NCU11372, NOT2/NOT3/NOT5 C-terminal domain-containing protein, Neurospora crassa

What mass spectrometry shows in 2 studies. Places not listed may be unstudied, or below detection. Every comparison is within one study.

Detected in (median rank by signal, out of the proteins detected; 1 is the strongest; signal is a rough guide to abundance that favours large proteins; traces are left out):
- cultured cells  #1800 of 2800 (1 study)
- conidia  #2100 of 3600 (1 study)
- mycelium  #2300 of 3600 (1 study)